**N-Carbamoyl-beta-alanine**

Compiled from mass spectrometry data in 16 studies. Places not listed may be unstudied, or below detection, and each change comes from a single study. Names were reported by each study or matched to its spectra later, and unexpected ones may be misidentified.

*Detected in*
  breast cancer cell lines (Homo sapiens)	2 studies
  kidney cancer cell lines (Homo sapiens)	2 studies
  liver cancer cell lines (Homo sapiens)	2 studies
  prostate cancer cell lines (Homo sapiens)	2 studies
  blood plasma (Homo sapiens)	2 studies
  blood plasma (Mus musculus)	2 studies
  heart (Mus musculus)	2 studies
  autonomic ganglia cancer cell lines (Homo sapiens)	1 study
  biliary tract cancer cell lines (Homo sapiens)	1 study
  bone cancer cell lines (Homo sapiens)	1 study
  central nervous system cancer cell lines (Homo sapiens)	1 study
  endometrium cancer cell lines (Homo sapiens)	1 study
  haematopoietic and lymphoid cancer cell lines (Homo sapiens)	1 study
  lung cancer cell lines (Homo sapiens)	1 study
  esophagus cancer cell lines (Homo sapiens)	1 study
  ovary cancer cell lines (Homo sapiens)	1 study
  pancreas cancer cell lines (Homo sapiens)	1 study
  pleura cancer cell lines (Homo sapiens)	1 study
  salivary gland cancer cell lines (Homo sapiens)	1 study
  skin cancer cell lines (Homo sapiens)	1 study
  soft tissue cancer cell lines (Homo sapiens)	1 study
  stomach cancer cell lines (Homo sapiens)	1 study
  thyroid cancer cells (Homo sapiens)	1 study
  upper aerodigestive tract cancer cell lines (Homo sapiens)	1 study
  urinary tract cancer cells (Homo sapiens)	1 study
  AML cell lines (Homo sapiens)	1 study
  CML cell lines (Homo sapiens)	1 study
  Ewing sarcoma cell lines (Homo sapiens)	1 study
  T-cell ALL cell lines (Homo sapiens)	1 study
  T-cell lymphoma cell lines (Homo sapiens)	1 study
  bile duct cancer cell lines (Homo sapiens)	1 study
  chondrosarcoma cell lines (Homo sapiens)	1 study
  endometrial cancer cell lines (Homo sapiens)	1 study
  esophageal cancer cell lines (Homo sapiens)	1 study
  glioma cells (Homo sapiens)	1 study
  NSCLC cell lines (Homo sapiens)	1 study
  small cell lung cancer cells (Homo sapiens)	1 study
  diffuse large B-cell lymphoma cell lines (Homo sapiens)	1 study
  Hodgkin lymphoma cell lines (Homo sapiens)	1 study
  medulloblastoma cell lines (Homo sapiens)	1 study
  melanoma cell lines (Homo sapiens)	1 study
  mesothelioma cell lines (Homo sapiens)	1 study
  multiple myeloma cells (Homo sapiens)	1 study
  neuroblastoma cell lines (Homo sapiens)	1 study
  osteosarcoma cell lines (Homo sapiens)	1 study
  ovarian cancer cell lines (Homo sapiens)	1 study
  pancreatic cancer cell lines (Homo sapiens)	1 study
  feces (Homo sapiens)	1 study
  thyroid (Homo sapiens)	1 study
  vitreous humor (Homo sapiens)	1 study
  hypothalamus (Mus musculus)	1 study
  nucleus accumbens (Mus musculus)	1 study
  blood plasma (Rattus norvegicus)	1 study
  hippocampus (Rattus norvegicus)	1 study
  cortex (Rattus norvegicus)	1 study
  hypothalamus (Rattus norvegicus)	1 study
  gastrocnemius muscle (Rattus norvegicus)	1 study
  skeletal muscle (vastus lateralis) (Rattus norvegicus)	1 study
  heart (Rattus norvegicus)	1 study
  kidney (Rattus norvegicus)	1 study
  adrenal gland (Rattus norvegicus)	1 study
  colon (Rattus norvegicus)	1 study
  spleen (Rattus norvegicus)	1 study
  ovary (Rattus norvegicus)	1 study
  lung (Rattus norvegicus)	1 study
  small intestine (Rattus norvegicus)	1 study
  liver (Rattus norvegicus)	1 study
  brown adipose tissue (Rattus norvegicus)	1 study
  white adipose tissue (Rattus norvegicus)	1 study
  vena cava (Rattus norvegicus)	1 study
  feces (microbial community with Homo sapiens)	1 study

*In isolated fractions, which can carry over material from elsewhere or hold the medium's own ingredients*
  HT-29 cells, culture medium (Homo sapiens)	1 study
  Caco-2 cells, culture medium (Homo sapiens)	1 study
  culture medium (Homo sapiens)	1 study
  cultured cells, culture medium (Veillonella parvula)	1 study

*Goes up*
  blood plasma of adult male C57BL/6J mice | high-fat diet vs normal chow | 1.8x (n=6)
  complete vascular smooth muscle cell growth medium vs complete vascular smooth muscle cell growth medium, not exposed to cells | medium conditioned 24 h by pulmonary artery smooth muscle cells vs fresh growth medium | 34x (n=3)
  hearts of aged (24-month-old) male C57BL/6J mice | LPS (1 mg/kg, 18 h) vs sham control | 4.1x (n=5)
  hearts of young adult (10-week-old) male C57BL/6J mice | LPS (3 mg/kg, 18 h) vs sham control | 2.3x (n=6)

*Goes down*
  hearts of young adult (10-week-old) male C57BL/6J mice | TB-peptide after LPS vs LPS alone (3 mg/kg LPS, 18 h) | 2x (n=6)

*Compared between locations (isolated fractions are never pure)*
  Homo sapiens | liver vs pancreas cancer cell lines | 3.8x lower (n=25)